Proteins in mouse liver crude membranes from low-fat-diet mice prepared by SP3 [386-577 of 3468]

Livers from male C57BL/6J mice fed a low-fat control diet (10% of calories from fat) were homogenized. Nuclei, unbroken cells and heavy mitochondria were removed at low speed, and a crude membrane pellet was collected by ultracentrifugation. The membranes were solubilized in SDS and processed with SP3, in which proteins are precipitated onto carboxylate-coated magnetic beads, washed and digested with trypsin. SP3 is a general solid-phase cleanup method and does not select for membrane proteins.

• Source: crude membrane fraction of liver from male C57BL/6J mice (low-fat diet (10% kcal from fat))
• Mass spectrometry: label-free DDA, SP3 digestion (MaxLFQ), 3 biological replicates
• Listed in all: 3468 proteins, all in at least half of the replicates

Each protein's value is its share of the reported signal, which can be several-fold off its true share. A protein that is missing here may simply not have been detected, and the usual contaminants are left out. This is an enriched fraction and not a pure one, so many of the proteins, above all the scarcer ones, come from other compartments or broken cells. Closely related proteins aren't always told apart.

386. Hint1, Adenosine 5'-monophosphoramidase HINT1 [P70349]; 0.049%, usual location: cytoplasm and nucleus
387. Ivd, Isovaleryl-CoA dehydrogenase, mitochondrial [Q9JHI5]; 0.049%, usual location: mitochondrion
388. Rpl24, Large ribosomal subunit protein eL24 [Q8BP67]; 0.049%, usual location: cytoplasm
389. Decr2, Peroxisomal 2,4-dienoyl-CoA reductase [(3E)-enoyl-CoA-producing] [Q9WV68]; 0.049%, usual location: peroxisome
390. Rpl28, Large ribosomal subunit protein eL28 [P41105]; 0.049%, usual location: cytoplasm
391. Pdia6, Protein disulfide-isomerase A6 [Q922R8]; 0.048%, usual location: endoplasmic reticulum and cell membrane
392. Shmt1, Serine hydroxymethyltransferase, cytosolic [P50431]; 0.048%, usual location: cytoplasm
393. Rpn1, Dolichyl-diphosphooligosaccharide--protein glycosyltransferase subunit 1 [Q91YQ5]; 0.048%, usual location: endoplasmic reticulum
394. Vdac2, Non-selective voltage-gated ion channel VDAC2 [Q60930]; 0.048%, usual location: mitochondrion and membrane
395. Rpl15, Large ribosomal subunit protein eL15 [Q9CZM2]; 0.048%, usual location: cytoplasm
396. Hibadh, 3-hydroxyisobutyrate dehydrogenase, mitochondrial [Q99L13]; 0.048%, usual location: mitochondrion
397. Tubb2a, Tubulin beta-2A chain [Q7TMM9]; 0.047%, usual location: cytoplasm and cytoskeleton
398. Slc25a10, Mitochondrial dicarboxylate carrier [Q9QZD8]; 0.047%, usual location: mitochondrion
399. Rpl18a, Large ribosomal subunit protein eL20 [P62717]; 0.046%, usual location: cytoplasm
400. Tpm1, Tropomyosin alpha-1 chain [P58771]; 0.046%, usual location: cytoplasm and cytoskeleton
401. Ces1, Liver carboxylesterase 1 [Q8VCC2]; 0.046%, usual location: endoplasmic reticulum and cytoplasm
402. Pck1, Phosphoenolpyruvate carboxykinase, cytosolic [GTP] [Q9Z2V4]; 0.046%, usual location: cytoplasm and cytosol
403. Aldh1b1, Aldehyde dehydrogenase X, mitochondrial [Q9CZS1]; 0.046%, usual location: mitochondrion
404. Psma4, Proteasome subunit alpha type-4 [Q9R1P0]; 0.045%, usual location: cytoplasm and nucleus
405. Rpl3, Large ribosomal subunit protein uL3 [P27659]; 0.045%, usual location: nucleus and nucleolus
406. Mpc2, Mitochondrial pyruvate carrier 2 [Q9D023]; 0.045%, usual location: mitochondrion
407. Hal, Histidine ammonia-lyase [P35492]; 0.045%
408. Msra, Mitochondrial peptide methionine sulfoxide reductase [Q9D6Y7]; 0.044%, usual location: mitochondrion and cytoplasm
409. Ugt2a3, UDP-glucuronosyltransferase 2A3 [Q8BWQ1]; 0.044%, usual location: membrane
410. Rps23, Small ribosomal subunit protein uS12 [P62267]; 0.044%, usual location: cytoplasm and cytosol
411. Apoa4, Apolipoprotein A-IV [P06728]; 0.044%, usual location: secreted
412. Uqcrh, Cytochrome b-c1 complex subunit 6, mitochondrial [P99028]; 0.044%, usual location: mitochondrion
413. Q91V76, Ester hydrolase C11orf54 homolog; 0.044%, usual location: nucleus and cytoplasm
414. Eif4a1, Eukaryotic initiation factor 4A-I [P60843]; 0.044%, usual location: cytoplasm and perinuclear region
415. Aldoa, Fructose-bisphosphate aldolase A [P05064]; 0.044%, usual location: cytoplasm and myofibril
416. Urah, 5-hydroxyisourate hydrolase [Q9CRB3]; 0.044%, usual location: peroxisome
417. Cbs, Cystathionine beta-synthase [Q91WT9]; 0.044%, usual location: cytoplasm and nucleus
418. Ndufv1, NADH dehydrogenase [ubiquinone] flavoprotein 1, mitochondrial [Q91YT0]; 0.043%, usual location: mitochondrion
419. Gpi, Glucose-6-phosphate isomerase [P06745]; 0.043%, usual location: cytoplasm and secreted
420. Pccb, Propionyl-CoA carboxylase beta chain, mitochondrial [Q99MN9]; 0.043%, usual location: mitochondrion
421. Eif5a, Eukaryotic translation initiation factor 5A-1 [P63242]; 0.043%, usual location: cytoplasm and nucleus
422. Ndufs3, NADH dehydrogenase [ubiquinone] iron-sulfur protein 3, mitochondrial [Q9DCT2]; 0.043%, usual location: mitochondrion
423. Gsto1, Glutathione S-transferase omega-1 [O09131]; 0.043%, usual location: cytoplasm and cytosol
424. Hsd17b12, Very-long-chain 3-oxoacyl-CoA reductase [O70503]; 0.043%, usual location: endoplasmic reticulum
425. Ctsd, Cathepsin D [P18242]; 0.043%, usual location: lysosome and melanosome
426. Gstk1, Glutathione S-transferase kappa 1 [Q9DCM2]; 0.042%, usual location: mitochondrion
427. Kmo, Kynurenine 3-monooxygenase [Q91WN4]; 0.042%, usual location: mitochondrion
428. Cct8, T-complex protein 1 subunit theta [P42932]; 0.042%, usual location: cytoplasm and cytoskeleton
429. Rpl35a, Large ribosomal subunit protein eL33 [O55142]; 0.042%, usual location: cytoplasm
430. Rpl26, Large ribosomal subunit protein uL24 [P61255]; 0.042%, usual location: cytoplasm
431. Psmb6, Proteasome subunit beta type-6 [Q60692]; 0.041%, usual location: cytoplasm and nucleus
432. Nherf1, Na(+)/H(+) exchange regulatory cofactor NHE-RF1 [P70441]; 0.041%, usual location: cytoplasm and apical cell membrane
433. Dhrs1, Dehydrogenase/reductase SDR family member 1 [Q99L04]; 0.041%, usual location: endoplasmic reticulum
434. Spr, Sepiapterin reductase [Q64105]; 0.041%, usual location: cytoplasm
435. Cfl1, Cofilin-1 [P18760]; 0.041%, usual location: nucleus and cytoplasm
436. Sod2, Superoxide dismutase [Mn], mitochondrial [P09671]; 0.041%, usual location: mitochondrion
437. Cyp2c50, Cytochrome P450 2C50 [Q91X77]; 0.041%, usual location: endoplasmic reticulum and microsome membrane
438. Cct6a, T-complex protein 1 subunit zeta [P80317]; 0.041%, usual location: cytoplasm
439. Canx, Calnexin [P35564]; 0.041%, usual location: endoplasmic reticulum and mitochondrion
440. Echdc2, Enoyl-CoA hydratase domain-containing protein 2, mitochondrial [Q3TLP5]; 0.041%, usual location: mitochondrion
441. Ndufa8, NADH dehydrogenase [ubiquinone] 1 alpha subcomplex subunit 8 [Q9DCJ5]; 0.041%, usual location: mitochondrion
442. Cyp3a11, Cytochrome P450 3A11 [Q64459]; 0.041%, usual location: endoplasmic reticulum and microsome membrane
443. Aox3, Aldehyde oxidase 3 [G3X982]; 0.041%, usual location: cytoplasm
444. Vdac3, Non-selective voltage-gated ion channel VDAC3 [Q60931]; 0.041%, usual location: mitochondrion and membrane
445. Pon3, Serum paraoxonase/lactonase 3 [Q62087]; 0.04%, usual location: secreted and extracellular space
446. Ebp, 3-beta-hydroxysteroid-Delta(8),Delta(7)-isomerase [P70245]; 0.04%, usual location: endoplasmic reticulum and nucleus
447. Psmb2, Proteasome subunit beta type-2 [Q9R1P3]; 0.04%, usual location: cytoplasm and nucleus
448. Pdia4, Protein disulfide-isomerase A4 [P08003]; 0.04%, usual location: endoplasmic reticulum and melanosome
449. Atp5mj, ATP synthase F(0) complex subunit j, mitochondrial [P56379]; 0.04%, usual location: mitochondrion
450. Gsta2, Glutathione S-transferase A2 [P10648]; 0.04%
451. Pcbp1, Poly(rC)-binding protein 1 [P60335]; 0.04%, usual location: nucleus and cytoplasm
452. Bckdha, 2-oxoisovalerate dehydrogenase subunit alpha, mitochondrial [P50136]; 0.04%, usual location: mitochondrion
453. Rpl27a, Large ribosomal subunit protein uL15 [P14115]; 0.04%, usual location: cytoplasm
454. Eef1b, Elongation factor 1-beta [O70251]; 0.039%
455. Ifitm3, Interferon-induced transmembrane protein 3 [Q9CQW9]; 0.039%, usual location: cell membrane and late endosome membrane
456. Cyp4a10, Cytochrome P450 4A10 [O88833]; 0.039%, usual location: endoplasmic reticulum and microsome membrane
457. Psma3, Proteasome subunit alpha type-3 [O70435]; 0.039%, usual location: cytoplasm and nucleus
458. Sult1a1, Sulfotransferase 1A1 [P52840]; 0.039%, usual location: cytoplasm
459. Rpn2, Dolichyl-diphosphooligosaccharide--protein glycosyltransferase subunit 2 [Q9DBG6]; 0.039%, usual location: endoplasmic reticulum
460. Lrrc59, Leucine-rich repeat-containing protein 59 [Q922Q8]; 0.039%, usual location: microsome membrane and endoplasmic reticulum
461. Snd1, Staphylococcal nuclease domain-containing protein 1 [Q78PY7]; 0.039%, usual location: cytoplasm and nucleus
462. Lman1, Protein ERGIC-53 [Q9D0F3]; 0.039%, usual location: endoplasmic reticulum and Golgi
463. Bsg, Basigin [P18572]; 0.039%, usual location: cell membrane and photoreceptor inner segment
464. Ckm, Creatine kinase M-type [P07310]; 0.039%, usual location: cytoplasm
465. Acot1, Acyl-coenzyme A thioesterase 1 [O55137]; 0.039%, usual location: cytoplasm and cytosol
466. Sec14l4, SEC14-like protein 4 [Q8R0F9]; 0.039%
467. Hsd17b11, Estradiol 17-beta-dehydrogenase 11 [Q9EQ06]; 0.039%, usual location: endoplasmic reticulum and lipid droplet
468. Mif, Macrophage migration inhibitory factor [P34884]; 0.038%, usual location: secreted and cytoplasm
469. Rps27, Small ribosomal subunit protein eS27 [Q6ZWU9]; 0.038%, usual location: cytoplasm and nucleus
470. Taldo1, Transaldolase [Q93092]; 0.038%, usual location: nucleus and cytoplasm
471. Txnl1, Thioredoxin-like protein 1 [Q8CDN6]; 0.038%, usual location: cytoplasm and nucleus
472. Aspdh, Aspartate dehydrogenase domain-containing protein [Q9DCQ2]; 0.038%
473. Macroh2a1, Core histone macro-H2A.1 [Q9QZQ8]; 0.038%, usual location: nucleus and chromosome
474. Gpt, Alanine aminotransferase 1 [Q8QZR5]; 0.038%, usual location: cytoplasm
475. Sucla2, Succinate--CoA ligase [ADP-forming] subunit beta, mitochondrial [Q9Z2I9]; 0.038%, usual location: mitochondrion
476. Ndufb4, NADH dehydrogenase [ubiquinone] 1 beta subcomplex subunit 4 [Q9CQC7]; 0.038%, usual location: mitochondrion
477. Arf3, ADP-ribosylation factor 3 [P61205]; 0.038%, usual location: Golgi and cytoplasm
478. Ndufa9, NADH dehydrogenase [ubiquinone] 1 alpha subcomplex subunit 9, mitochondrial [Q9DC69]; 0.037%, usual location: mitochondrion
479. Hmgb1, High mobility group protein B1 [P63158]; 0.037%, usual location: nucleus and cytoplasm
480. Slc16a7, Monocarboxylate transporter 2 [O70451]; 0.037%, usual location: cell membrane and cytoplasm
481. Hagh, Hydroxyacylglutathione hydrolase, mitochondrial [Q99KB8]; 0.037%, usual location: mitochondrion and cytoplasm
482. Ech1, Delta(3,5)-Delta(2,4)-dienoyl-CoA isomerase, mitochondrial [O35459]; 0.037%, usual location: mitochondrion and peroxisome
483. Bphl, Serine hydrolase BPHL [Q8R164]; 0.037%, usual location: mitochondrion
484. Cct3, T-complex protein 1 subunit gamma [P80318]; 0.037%, usual location: cytoplasm
485. Mpc1, Mitochondrial pyruvate carrier 1 [P63030]; 0.036%, usual location: mitochondrion
486. Suox, Sulfite oxidase, mitochondrial [Q8R086]; 0.036%, usual location: mitochondrion
487. Rpl9, Large ribosomal subunit protein uL6 [P51410]; 0.036%, usual location: cytoplasm
488. Bcap31, B-cell receptor-associated protein 31 [Q61335]; 0.036%, usual location: endoplasmic reticulum
489. Hoga1, 4-hydroxy-2-oxoglutarate aldolase, mitochondrial [Q9DCU9]; 0.036%, usual location: mitochondrion
490. Gatd3, Glutamine amidotransferase-like class 1 domain-containing protein 3, mitochondrial [Q9D172]; 0.036%, usual location: mitochondrion
491. Acta1, Actin, alpha skeletal muscle [P68134]; 0.036%, usual location: cytoplasm and cytoskeleton
492. Cyp2a12, Cytochrome P450 2A12 [P56593]; 0.036%, usual location: endoplasmic reticulum and microsome membrane
493. Cltc, Clathrin heavy chain 1 [Q68FD5]; 0.036%, usual location: cytoplasmic vesicle membrane and membrane
494. Myh1, Myosin-1 [Q5SX40]; 0.036%, usual location: cytoplasm and myofibril
495. Uqcrb, Cytochrome b-c1 complex subunit 7 [Q9D855]; 0.036%, usual location: mitochondrion
496. Ctsb, Cathepsin B [P10605]; 0.036%, usual location: lysosome and melanosome
497. Rrbp1, Ribosome-binding protein 1 [Q99PL5]; 0.035%, usual location: endoplasmic reticulum
498. Ran, GTP-binding nuclear protein Ran [P62827]; 0.035%, usual location: nucleus and cytoplasm
499. Rpl36, Large ribosomal subunit protein eL36 [P47964]; 0.035%, usual location: cytoplasm and cytosol
500. Immt, MICOS complex subunit Mic60 [Q8CAQ8]; 0.035%, usual location: mitochondrion
501. Nudt7, Peroxisomal coenzyme A diphosphatase NUDT7 [Q99P30]; 0.035%, usual location: peroxisome
502. Ndufs5, NADH dehydrogenase [ubiquinone] iron-sulfur protein 5 [Q99LY9]; 0.035%, usual location: mitochondrion
503. Ssr4, Translocon-associated protein subunit delta [Q62186]; 0.035%, usual location: endoplasmic reticulum
504. Ssr1, Translocon-associated protein subunit alpha [Q9CY50]; 0.035%, usual location: endoplasmic reticulum
505. Lap3, Cytosol aminopeptidase [Q9CPY7]; 0.035%, usual location: cytoplasm
506. Fdps, Farnesyl pyrophosphate synthase [Q920E5]; 0.035%, usual location: cytoplasm
507. Tufm, Elongation factor Tu, mitochondrial [Q8BFR5]; 0.035%, usual location: mitochondrion
508. Ndufa12, NADH dehydrogenase [ubiquinone] 1 alpha subcomplex subunit 12 [Q7TMF3]; 0.035%, usual location: mitochondrion
509. Slc25a23, Mitochondrial adenyl nucleotide antiporter SLC25A23 [Q6GQS1]; 0.035%, usual location: mitochondrion
510. Ttpa, Alpha-tocopherol transfer protein [Q8BWP5]; 0.035%, usual location: cytoplasm
511. Acad11, Acyl-CoA dehydrogenase family member 11 [Q80XL6]; 0.034%, usual location: peroxisome and mitochondrion
512. Alad, Delta-aminolevulinic acid dehydratase [P10518]; 0.034%, usual location: cytoplasm and cytosol
513. Cst3, Cystatin-C [P21460]; 0.034%, usual location: secreted
514. Cct4, T-complex protein 1 subunit delta [P80315]; 0.034%, usual location: cytoplasm and melanosome
515. Dhdh, Trans-1,2-dihydrobenzene-1,2-diol dehydrogenase [Q9DBB8]; 0.034%
516. Apoa2, Apolipoprotein A-II [P09813]; 0.034%, usual location: secreted
517. Slc25a22, Mitochondrial glutamate carrier 1 [Q9D6M3]; 0.034%, usual location: mitochondrion
518. Ndufb3, NADH dehydrogenase [ubiquinone] 1 beta subcomplex subunit 3 [Q9CQZ6]; 0.034%, usual location: mitochondrion
519. Prps1, Ribose-phosphate pyrophosphokinase 1 [Q9D7G0]; 0.034%
520. Cryz, Quinone oxidoreductase [P47199]; 0.034%, usual location: cytoplasm
521. Psmc2, 26S proteasome regulatory subunit 7 [P46471]; 0.033%, usual location: cytoplasm
522. Kyat3, Kynurenine--oxoglutarate transaminase 3 [Q71RI9]; 0.033%
523. Psmb7, Proteasome subunit beta type-7 [P70195]; 0.033%, usual location: cytoplasm and nucleus
524. Cct2, T-complex protein 1 subunit beta [P80314]; 0.033%, usual location: cytoplasm
525. Crot, Peroxisomal carnitine O-octanoyltransferase [Q9DC50]; 0.033%, usual location: peroxisome
526. Lamp2, Lysosome-associated membrane glycoprotein 2 [P17047]; 0.033%, usual location: lysosome and endosome membrane
527. Ces3b, Carboxylesterase 3B [Q8VCU1]; 0.033%, usual location: endoplasmic reticulum
528. Sds, L-serine dehydratase/L-threonine deaminase [Q8VBT2]; 0.033%, usual location: cytoplasm
529. Ndufs2, NADH dehydrogenase [ubiquinone] iron-sulfur protein 2, mitochondrial [Q91WD5]; 0.033%, usual location: mitochondrion
530. Sult2a8, Sulfotransferase 2A8 [Q8BGL3]; 0.033%, usual location: cytoplasm and cytosol
531. Atp1b1, Sodium/potassium-transporting ATPase subunit beta-1 [P14094]; 0.033%, usual location: cell membrane and apical cell membrane
532. Hsp90aa1, Heat shock protein HSP 90-alpha [P07901]; 0.033%, usual location: nucleus and cytoplasm
533. Agmat, Guanidino acid hydrolase, mitochondrial [A2AS89]; 0.032%, usual location: mitochondrion
534. Agxt2, Alanine--glyoxylate aminotransferase 2, mitochondrial [Q3UEG6]; 0.032%, usual location: mitochondrion
535. Rpl17, Large ribosomal subunit protein uL22 [Q9CPR4]; 0.032%, usual location: cytoplasm
536. Lgals9, Galectin-9 [O08573]; 0.032%, usual location: cytoplasm and nucleus
537. Mettl26, Methyltransferase-like 26 [Q9DCS2]; 0.032%
538. Tcp1, T-complex protein 1 subunit alpha [P11983]; 0.032%, usual location: cytoplasm and cytosol
539. Rpl30, Large ribosomal subunit protein eL30 [P62889]; 0.032%, usual location: cytoplasm
540. Ak3, GTP:AMP phosphotransferase AK3, mitochondrial [Q9WTP7]; 0.032%, usual location: mitochondrion
541. Ptbp1, Polypyrimidine tract-binding protein 1 [P17225]; 0.032%, usual location: nucleus
542. Galm, Galactose mutarotase [Q8K157]; 0.032%, usual location: cytoplasm
543. Sfxn1, Sideroflexin-1 [Q99JR1]; 0.032%, usual location: mitochondrion
544. Hibch, 3-hydroxyisobutyryl-CoA hydrolase, mitochondrial [Q8QZS1]; 0.032%, usual location: mitochondrion
545. Baat, Bile acid-CoA:amino acid N-acyltransferase [Q91X34]; 0.032%, usual location: cytoplasm and cytosol
546. Uba1, Ubiquitin-like modifier-activating enzyme 1 [Q02053]; 0.032%, usual location: cytoplasm and mitochondrion
547. Copb1, Coatomer subunit beta [Q9JIF7]; 0.031%, usual location: cytoplasm and Golgi
548. Ddah1, N(G),N(G)-dimethylarginine dimethylaminohydrolase 1 [Q9CWS0]; 0.031%
549. Myh9, Myosin-9 [Q8VDD5]; 0.031%, usual location: cytoplasm and cytoskeleton
550. Atox1, Copper transport protein ATOX1 [O08997]; 0.031%
551. Rps21, Small ribosomal subunit protein eS21 [Q9CQR2]; 0.031%, usual location: cytoplasm and cytosol
552. Psmd11, 26S proteasome non-ATPase regulatory subunit 11 [Q8BG32]; 0.031%
553. Serpina3k, Serine protease inhibitor A3K [P07759]; 0.031%, usual location: secreted
554. Tpp1, Tripeptidyl-peptidase 1 [O89023]; 0.031%, usual location: lysosome and melanosome
555. Eif2s1, Eukaryotic translation initiation factor 2 subunit 1 [Q6ZWX6]; 0.031%, usual location: cytoplasm and stress granule
556. Rdh16, Retinol dehydrogenase 16 [O54909]; 0.031%, usual location: endoplasmic reticulum and microsome membrane
557. Slco1b2, Solute carrier organic anion transporter family member 1B2 [Q9JJL3]; 0.031%, usual location: cell membrane
558. Ndufs7, NADH dehydrogenase [ubiquinone] iron-sulfur protein 7, mitochondrial [Q9DC70]; 0.031%, usual location: mitochondrion
559. Asgr1, Asialoglycoprotein receptor 1 [P34927]; 0.03%, usual location: membrane
560. Ugt3a2, UDP-glucuronosyltransferase 3A2 [Q8JZZ0]; 0.03%, usual location: membrane
561. Acot13, Acyl-coenzyme A thioesterase 13 [Q9CQR4]; 0.03%, usual location: cytoplasm and cytosol
562. Agxt, Alanine--glyoxylate aminotransferase [O35423]; 0.03%, usual location: peroxisome and mitochondrion
563. Rps29, Small ribosomal subunit protein uS14 [P62274]; 0.03%, usual location: cytoplasm and cytosol
564. Fdx1, Adrenodoxin, mitochondrial [P46656]; 0.03%, usual location: mitochondrion
565. Pnp, Purine nucleoside phosphorylase [P23492]; 0.03%, usual location: cytoplasm
566. Reep3, Receptor expression-enhancing protein 3 [Q99KK1]; 0.03%, usual location: endoplasmic reticulum
567. Acox2, Peroxisomal acyl-coenzyme A oxidase 2 [Q9QXD1]; 0.03%, usual location: peroxisome
568. Sptan1, Spectrin alpha chain, non-erythrocytic 1 [P16546]; 0.03%, usual location: cytoplasm and cytoskeleton
569. Actn4, Alpha-actinin-4 [P57780]; 0.03%, usual location: nucleus and cytoplasm
570. Hnrnpk, Heterogeneous nuclear ribonucleoprotein K [P61979]; 0.03%, usual location: cytoplasm and nucleus
571. Pipox, Peroxisomal sarcosine oxidase [Q9D826]; 0.03%, usual location: peroxisome
572. Ndufv2, NADH dehydrogenase [ubiquinone] flavoprotein 2, mitochondrial [Q9D6J6]; 0.03%, usual location: mitochondrion
573. Ndufb10, NADH dehydrogenase [ubiquinone] 1 beta subcomplex subunit 10 [Q9DCS9]; 0.03%, usual location: mitochondrion
574. Rdx, Radixin [P26043]; 0.029%, usual location: cell membrane and cytoplasm
575. Tecr, Very-long-chain enoyl-CoA reductase [Q9CY27]; 0.029%, usual location: endoplasmic reticulum
576. Crat, Carnitine O-acetyltransferase [P47934]; 0.029%, usual location: endoplasmic reticulum and peroxisome
577. Ndufa10, NADH dehydrogenase [ubiquinone] 1 alpha subcomplex subunit 10, mitochondrial [Q99LC3]; 0.029%, usual location: mitochondrion